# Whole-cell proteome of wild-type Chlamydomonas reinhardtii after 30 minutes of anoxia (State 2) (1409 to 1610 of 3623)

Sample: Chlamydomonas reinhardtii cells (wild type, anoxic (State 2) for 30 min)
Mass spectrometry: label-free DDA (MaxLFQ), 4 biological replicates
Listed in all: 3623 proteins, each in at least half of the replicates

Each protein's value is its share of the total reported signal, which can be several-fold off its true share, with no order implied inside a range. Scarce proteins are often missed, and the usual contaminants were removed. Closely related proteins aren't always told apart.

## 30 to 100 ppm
gene,name
CCS1,"Cytochrome c biogenesis protein CCS1, chloroplastic"
CHLREDRAFT_190403,Mitochondrial cardiolipin hydrolase
CHLRE_01g000850v5,CPLD38 Conserved in the Plant Lineage and Diatoms aka Cre01.g000850_4532.1
CHLRE_01g002400v5,Putative triacylglycerol lipase
CHLRE_01g003487v5,__unknown protein__
CHLRE_01g007774v5,__unknown protein__ aka Cre01.g007774_4532.1
CHLRE_01g011500v5,RPN11 26S proteasome regulatory subunit aka Cre01.g011500_4532.1
CHLRE_01g015600v5,__unknown protein__ aka Cre01.g015600_4532.1
CHLRE_01g016050v5,"PRP8 Splicing factor, component of the U5 snRNP and of the spliceosome aka Cre01.g016050_4532.1"
CHLRE_01g022650v5,__unknown protein__
CHLRE_01g023787v5,"Soluble ABC-F domain containing protein, propably cytosolic"
CHLRE_01g028850v5,__unknown protein__ aka Cre01.g028850_4532.1
CHLRE_01g034950v5,__unknown protein__ aka Cre01.g034950_4532.1
CHLRE_01g035350v5,__unknown protein__
CHLRE_01g039750v5,PDF1B Peptide deformylase
CHLRE_01g040300v5,Catechol O-methyltransferase
CHLRE_01g044400v5,__unknown protein__ aka Cre01.g044400_4532.1
CHLRE_01g045902v5,__unknown protein__
CHLRE_01g046652v5,__unknown protein__ aka Cre01.g046652_4532.1
CHLRE_01g050150v5,NFO1 NADH:flavin oxidoreductase/NADH oxidase
CHLRE_01g053250v5,__unknown protein__
CHLRE_01g054150v5,NTRC1 NADPH-dependent thioredoxin reductase
CHLRE_01g058886v5,__unknown protein__ aka Cre01.g058886_4532.1
CHLRE_02g073650v5,"PRP19 Spliceosome Component, nuclear pre-mRNA splicing factor aka Cre02.g073650_4532.1 aka Cre02.g073650.t2.1 aka Cre02.g073650_4532.2"
CHLRE_02g075900v5,Serine/threonine protein kinase
CHLRE_02g078507v5,__unknown protein__ aka Cre02.g078507_4532.1
CHLRE_02g079550v5,"DRP2 Dynamin-related GTPase, involved in circadian rhythms aka Cre02.g079550_4532.1"
CHLRE_02g086600v5,__unknown protein__ aka Cre02.g086600_4532.1
CHLRE_02g088600v5,"ACLB1 ATP citrate lyase, subunit B aka Cre02.g088600_4532.1"
CHLRE_02g091700v5,RIB72 Protofilament ribbon protein of flagellar microtubules aka Cre02.g091700_4532.1 aka Cre02.g091700_4532.2
CHLRE_02g094100v5,NRX1 Nucleoredoxin aka Cre02.g094100_4532.1
CHLRE_02g097550v5,__unknown protein__ aka Cre02.g097550_4532.1
CHLRE_02g103550v5,"EIF1A Eukaryotic translation initiation factor 1A, eIF-1A aka Cre02.g103550_4532.1"
CHLRE_02g106850v5,TPR6 Tetratricopeptide-repeat protein protein aka Cre02.g106850_4532.1
CHLRE_02g111800v5,__unknown protein__
CHLRE_02g116450v5,RPE2 Ribulose phosphate-3-epimerase aka Cre02.g116450_4532.1
CHLRE_02g116500v5,Serine carboxypeptidase aka Cre02.g116500_4532.1
CHLRE_02g144005v5,__unknown protein__ aka Cre02.g144005_4532.1
CHLRE_02g144700v5,PTB5 Sodium/phosphate symporter aka Cre02.g144700_4532.1
CHLRE_02g145050v5,"CMK1 4-diphosphocytidyl-2-C-methyl-D-erythritol kinase, chloroplast precursor aka Cre02.g145050_4532.1"
CHLRE_02g145100v5,FAP39 Flagellar Associated Protein 39
CHLRE_03g144707v5,__unknown protein__ aka Cre03.g144707_4532.1
CHLRE_03g145547v5,CBR1 NADH-cytochrome b5 reductase aka Cre03.g145547_4532.1
CHLRE_03g146487v5,Exportin 1 related protein aka XPO1 aka Cre03.g146487_4532.1
CHLRE_03g149250v5,ICL2 Isocitrate lyase aka Cre03.g149250_4532.1
CHLRE_03g155001v5,"ISA1 isoamylase, starch debranching enzyme aka Cre03.g155001_4532.1"
CHLRE_03g158800v5,__unknown protein__
CHLRE_03g164350v5,__unknown protein__
CHLRE_03g172500v5,PTOX2 Plastid terminal oxidase aka Cre03.g172500_4532.1
CHLRE_03g174750v5,"CYN26 Peptidyl-prolyl cis-trans isomerase, cyclophilin-type aka CYN26B aka Cre03.g174750_4532.1"
CHLRE_03g177350v5,__unknown protein__ aka Cre03.g177350_4532.1
CHLRE_03g179860v5,tRNA-(m5C) methyltransferase aka Cre03.g179860_4532.1
CHLRE_03g182950v5,__unknown protein__ aka Cre03.g182950_4532.1
CHLRE_03g183400v5,__unknown protein__ aka Cre03.g183400_4532.1
CHLRE_03g184550v5,LPA3 Low Photosystem II Accumulation 3
CHLRE_03g189950v5,HOP HSP70-HSP90 organizing protein aka HOP1 aka Cre03.g189950_4532.1
CHLRE_03g195200v5,CGL76 Conserved in the Green Lineage aka Cre03.g195200_4532.1
CHLRE_03g196900v5,__unknown protein__ aka Cre03.g196900_4532.1
CHLRE_03g197000v5,__unknown protein__ aka POB8 aka Cre03.g197000_4532.1
CHLRE_03g200050v5,CAL1 Calpain family cysteine protease
CHLRE_03g202400v5,MCP10 Mitochondrial substrate carrier protein
CHLRE_04g220350v5,ATPVA3 Vacuolar ATP synthase subunit A
CHLRE_05g240800v5,NUO17 NADH:ubiquinone oxidoreductase 17 kDa subunit aka Cre05.g240800_4532.1
CHLRE_06g249750v5,__unknown protein__
CHLRE_06g251650v5,SPX domain-containing protein
CHLRE_06g252850v5,__unknown protein__
CHLRE_06g260450v5,LCI20 Putative 2-oxoglutarate/malate translocator
CHLRE_06g262850v5,RAB23 Small Rab-related GTPase aka Cre06.g262850_4532.1
CHLRE_06g271200v5,PNO1 Pyridine nucleotide-disulphide oxidoreductase
CHLRE_06g278086v5,__unknown protein__
CHLRE_06g278167v5,__unknown protein__ aka Cre06.g278167_4532.1
CHLRE_06g278169v5,__unknown protein__ aka Cre06.g278169_4532.1
CHLRE_06g278215v5,__unknown protein__
CHLRE_06g278225v5,__unknown protein__ aka Cre06.g278225_4532.1
CHLRE_06g278236v5,Putative ubiquinone / menaquinone biosynthesis methyltransferase
CHLRE_06g285150v5,APX2 putative L-ascorbate peroxidase aka Cre06.g285150_4532.1
CHLRE_06g288500v5,RRA2 Arabinosyl transferase on mono-arabinosylated hydroxyproline aka Cre06.g288500_4532.1 aka Cre06.g288500_4532.2
CHLRE_06g290350v5,__unknown protein__
CHLRE_06g308900v5,TOB55 subunit of 55 kDa of the the TOB complex aka SAM50 aka Cre06.g308900_4532.1
CHLRE_07g315750v5,__unknown protein__ aka Cre07.g315750_4532.1
CHLRE_07g329650v5,__unknown protein__
CHLRE_07g329700v5,RPT2 26S proteasome regulatory subunit aka Cre07.g329700_4532.1
CHLRE_07g332450v5,__unknown protein__ aka Cre07.g332450_4532.1
CHLRE_07g333950v5,VPS45 SM/Sec1-family protein
CHLRE_07g339250v5,__unknown protein__ aka Cre07.g339250_4532.1
CHLRE_07g341850v5,INFB Putative bacterial/organellar initiation factor 2 (IF-2)
CHLRE_07g342250v5,"PFD2 Prefoldin molecular chaperone, subunit 2 aka Cre07.g342250_4532.1"
CHLRE_07g347150v5,__unknown protein__ aka Cre07.g347150_4532.1
CHLRE_07g355600v5,NTR3 NADPH dependent thioredoxin reductase
CHLRE_08g359300v5,PHO1 Alkaline phosphatase aka Cre08.g359300_4532.1
CHLRE_08g364100v5,__unknown protein__ aka Cre08.g364100_4532.1
CHLRE_08g368450v5,__unknown protein__ aka Cre08.g368450_4532.1 aka Cre08.g368450.t2.1 aka Cre08.g368450_4532.2
CHLRE_08g368950v5,DHQS 3-dehydroquinate synthase aka DHQS1 aka Cre08.g368950_4532.1
CHLRE_08g370850v5,UBC18 E2M Ubiquitin-Conjugating Enzyme aka RCE1 aka Cre08.g370850_4532.1
CHLRE_08g375550v5,__unknown protein__
CHLRE_08g375900v5,"EIF2X Eukaryotic translation initiation factor 2 subunit 1, eIF2-alpha subunit aka Cre08.g375900_4532.1"
CHLRE_08g378000v5,__unknown protein__ aka Cre08.g378000_4532.1
CHLRE_08g382950v5,__unknown protein__ aka Cre08.g382950_4532.1
CHLRE_09g387000v5,CGL34 Conserved in the Green Lineage aka Cre09.g387000_4532.1
CHLRE_09g388750v5,TEF21 Phosphoinositide phosphatase aka Cre09.g388750_4532.1 aka Cre09.g388750_4532.4 aka Cre09.g388750_4532.3 aka Cre09.g388750_4532.2
CHLRE_09g388850v5,FAP329 Flagellar Asociated Protein 329 aka Cre09.g388850_4532.1 aka Cre09.g388850_4532.2 aka Cre09.g388850_4532.3
CHLRE_09g395350v5,ASA9 Mitochondrial F1F0 ATP synthase associated protein 9
CHLRE_09g395650v5,__unknown protein__ aka Cre09.g395650_4532.1
CHLRE_09g403034v5,__unknown protein__ aka Cre09.g403034_4532.1
CHLRE_09g403900v5,FAP294 Coiled-Coil Flagellar Associated Protein 294 aka Cre09.g403900_4532.1
CHLRE_09g408851v5,__unknown protein__
CHLRE_09g415600v5,__unknown protein__ aka Cre09.g415600.t2.1
CHLRE_10g419950v5,__unknown protein__ aka Cre10.g419950_4532.1
CHLRE_10g420900v5,HEL44 DEAD/DEAH box helicase aka Cre10.g420900_4532.2
CHLRE_10g452500v5,__unknown protein__ aka Cre10.g452500_4532.1
CHLRE_10g453450v5,SMP4 Small nuclear ribonucleoprotein SmD2 aka Cre10.g453450_4532.1
CHLRE_10g454150v5,Putative serine or galactoside O-acetyltransferase
CHLRE_10g454734v5,__unknown protein__
CHLRE_10g461900v5,Aldo/keto reductase aka Cre10.g461900_4532.1
CHLRE_10g466650v5,FAP252 Flagellar Associated Protein 252 aka Cre10.g466650_4532.1
CHLRE_11g467350v5,Acyl-CoA oxidase/dehydrogenase
CHLRE_11g469150v5,__unknown protein__
CHLRE_11g474800v5,OTA1 Ornithine transaminase aka Cre11.g474800_4532.1
CHLRE_11g475050v5,__unknown protein__ aka Cre11.g475050_4532.2
CHLRE_12g497350v5,PPR13 PentatricoPeptide Repeat protein
CHLRE_12g498450v5,__unknown protein__ aka Cre12.g498450_4532.1
CHLRE_12g508900v5,MAPK6 Mitogen-Activated Protein Kinase 6 aka Cre12.g508900_4532.2
CHLRE_12g510850v5,CGL73 expressed protein Conserved in the Green Lineage aka Cre12.g510850_4532.1
CHLRE_12g520350v5,ALD1 Aldehyde dehydrogenase aka ALDH12 aka Cre12.g520350_4532.1
CHLRE_12g523150v5,PFD5 Prefoldin alpha subunit aka Cre12.g523150_4532.1
CHLRE_12g523300v5,GTR22 Glycosyltransferase
CHLRE_12g524400v5,__unknown protein__ aka Cre12.g524400_4532.1 aka Cre12.g524400_4532.2
CHLRE_12g533050v5,__unknown protein__ aka Cre12.g533050_4532.1
CHLRE_12g533800v5,CYN22 Cyclophilin aka Cre12.g533800_4532.1
CHLRE_12g537641v5,__unknown protein__ aka LPT1 aka Cre12.g537641_4532.1
CHLRE_12g539100v5,HEL57 DEAD box RNA helicase aka Cre12.g539100_4532.1 aka Cre12.g539100_4532.2
CHLRE_12g541600v5,__unknown protein__ aka Cre12.g541600_4532.1
CHLRE_12g541800v5,__unknown protein__ aka Cre12.g541800_4532.1
CHLRE_12g544050v5,__unknown protein__ aka Cre12.g544050_4532.2
CHLRE_12g549852v5,__unknown protein__ aka Cre12.g549852_4532.1
CHLRE_12g551050v5,__unknown protein__
CHLRE_12g554850v5,"TRXH1 Thioredoxin h2, cytosolic aka TRXH2 aka Cre12.g554850_4532.1"
CHLRE_12g555250v5,NUOB14 NADH:ubiquinone oxidoreductase B14 subunit aka Cre12.g555250_4532.1
CHLRE_12g557250v5,__unknown protein__ aka Cre12.g557250_4532.1 aka Cre12.g557250.t2.1
CHLRE_12g557800v5,__unknown protein__ aka Cre12.g557800_4532.1
CHLRE_13g568800v5,NUOB13 NADH:ubiquinone oxidoreductase 18 kDa subunit aka Cre13.g568800_4532.1
CHLRE_13g578451v5,TSL1 Leucyl-tRNA synthetase aka Cre13.g578451_4532.1 aka Cre13.g578451_4532.3
CHLRE_13g586916v5,SRS6 Serine/arginine-rich pre-mRNA splicing factor aka Cre13.g586916_4532.1
CHLRE_13g603000v5,PDEase domain-containing protein
CHLRE_13g603850v5,__unknown protein__ aka Cre13.g603850_4532.1
CHLRE_13g607050v5,TSU1 Thiosulfate sulfurtransferase aka Cre13.g607050_4532.1
CHLRE_14g611300v5,COP3 Chlamoypsin 3
CHLRE_14g613950v5,ABC transporter
CHLRE_14g614350v5,__unknown protein__ aka Cre14.g614350_4532.1
CHLRE_14g616250v5,CPL9 Conserved in the Plant Lineage aka Cre14.g616250_4532.1
CHLRE_14g621000v5,Pre-mRNA splicing factor aka Cre14.g621000_4532.1
CHLRE_14g625802v5,__unknown protein__ aka Cre14.g625802_4532.1
CHLRE_14g626200v5,PFH7 Prolyl 4-hydroxylase 7
CHLRE_15g635650v5,__unknown protein__
CHLRE_15g636800v5,Glutathione S-transferase aka Cre15.g636800_4532.1
CHLRE_15g640250v5,__unknown protein__
CHLRE_16g652100v5,MAP2 Methionine aminopeptidase aka Cre16.g652100_4532.1
CHLRE_16g657350v5,__unknown protein__ aka SNRK2I aka Cre16.g657350_4532.1 aka Cre16.g657350_4532.2
CHLRE_16g658650v5,"MYO1 Myosin heavy chain, class XI aka Cre16.g658650_4532.1"
CHLRE_16g659350v5,CYB1 Cytochrome b5 flavohemoprotein aka Cre16.g659350_4532.1
CHLRE_16g661900v5,HEL61 DEAD/DEAH box helicase aka Cre16.g661900_4532.1
CHLRE_16g665364v5,__unknown protein__ aka GDAK1 aka Cre16.g665364_4532.1
CHLRE_16g671000v5,NDA5 Type-II NADH dehydrogenase
CHLRE_16g671900v5,"PIN4 Peptidyl-prolyl cis-trans isomerase, parvulin-type aka Cre16.g671900_4532.1"
CHLRE_16g672050v5,__unknown protein__ aka Cre16.g672050_4532.1 aka Cre16.g672050.t2.1
CHLRE_16g672385v5,HIS5 Histidinol phosphate aminotransferase
CHLRE_16g673953v5,"FKB16-7 Peptidyl-prolyl cis-trans isomerase, FKBP-type"
CHLRE_16g678213v5,__unknown protein__
CHLRE_16g679600v5,__unknown protein__ aka Cre16.g679600_4532.1
CHLRE_16g679669v5,"CMS1 4-diphosphocytidyl-2C-methyl-D-erythritol synthase, chloroplast precursor aka Cre16.g679669_4532.1"
CHLRE_16g683750v5,CGL67 Mpv17/PMP22 family protein with unknown function aka Cre16.g683750_4532.1
CHLRE_16g684750v5,__unknown protein__
CHLRE_16g685900v5,PRMT3 Protein arginine N-methyltransferase aka Cre16.g685900_4532.1
CHLRE_16g687518v5,__unknown protein__ aka Cre16.g687518_4532.1
CHLRE_16g689650v5,ATG8 Autophagy-related protein aka Cre16.g689650_4532.1
CHLRE_16g693202v5,__unknown protein__
CHLRE_16g694400v5,TGD2 trigalactosyldiacylglycerol 2
CHLRE_17g706800v5,__unknown protein__ aka Cre17.g706800_4532.1
CHLRE_17g715300v5,PKD2 Polycystin-2 aka Cre17.g715300_4532.1
CHLRE_17g717950v5,PHC28 Pherophorin-chlamydomonas homolog 28 aka Cre17.g717950.t2.1
CHLRE_17g719900v5,PWD1 phosphoglucan water dikinase aka Cre17.g719900_4532.1
CHLRE_17g720450v5,__unknown protein__
CHLRE_17g721700v5,CPLD44 conserved expressed thylakoid lumenal protein-like aka Cre17.g721700_4532.1
CHLRE_17g722150v5,PKS3 Type III polyketide synthase aka Cre17.g722150_4532.2
CHLRE_17g722350v5,RABL2 RAB-Like GTP Binding Protein 2 aka Cre17.g722350_4532.1
CHLRE_17g723550v5,CPLD4 Putative Inositol-phosphate phosphatase aka Cre17.g723550_4532.1
CHLRE_17g734400v5,CUL3 Ubiquitin ligase SCF complex subunit Cullin aka CUL2 aka Cre17.g734400_4532.1 aka Cre17.g734400_4532.2
CHLRE_17g737050v5,__unknown protein__
CHLRE_17g744147v5,__unknown protein__ aka Cre17.g744147_4532.1
CHLRE_17g745097v5,__unknown protein__ aka Cre17.g745097_4532.1
CHLRE_26g756797v5,__unknown protein__ aka Cre26.g756797_4532.1
CHLRE_36g759647v5,__unknown protein__ aka Cre36.g759647_4532.1
Cre02.g076900.t1.1,FAP19 Flagellar Associated Protein 19 aka Cre02.g076900_4532.1 aka Cre02.g076900_4532.3 aka Cre02.g076900_4532.4 aka Cre02.g076900_4532.2
Cre05.g248500.t1.2,TRXO Thioredoxin o aka TRXO1 aka Cre05.g248500_4532.1
Cre06.g251300.t1.2,SMP6B U6 snRNA-associated Sm-like small nuclear riboprotein LSm4 aka Cre06.g251300_4532.1
Cre06.g252300.t1.2,PDK1 Putative pyruvate dehydrogenase kinase
Cre06.g252550.t1.1,DLA3 Dihydrolipoamide acetyltransferase
Cre06.g275900.t1.2,HON3 Histone H1 aka Cre06.g275900_4532.1
Cre07.g342150.t1.2,HEMA1 Glutamyl-tRNA reductase aka GLTR1 aka Cre07.g342150_4532.1 aka Cre07.g342150_4532.3 aka Cre07.g342150_4532.2
Cre08.g364650.t1.1,__unknown protein__
Cre09.g388800.t1.2,GDH1 Glutamate dehydrogenase aka Cre09.g388800_4532.1
Cre13.g590500.t1.1,"FAD6 Omega-6-fatty acid desaturase, chloroplast isoform aka Cre13.g590500_4532.2 aka Cre13.g590500_4532.3 aka Cre13.g590500_4532.4 aka Cre13.g590500_4532.5"